**Testicular secretory protein Li 7 (A0A140VK07), Homo sapiens**

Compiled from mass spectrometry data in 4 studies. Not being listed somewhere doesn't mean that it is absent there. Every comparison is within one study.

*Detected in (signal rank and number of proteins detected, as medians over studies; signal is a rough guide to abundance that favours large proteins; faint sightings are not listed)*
* coronary artery smooth muscle cells; rank 140 of 3600 (2 studies, 130 to 160)
* mitral valve; rank 110 of 780 (1 study)
* gingival fibroblasts (Homo sapiens with Human alphaherpesvirus 1); rank 420 of 5200 (1 study)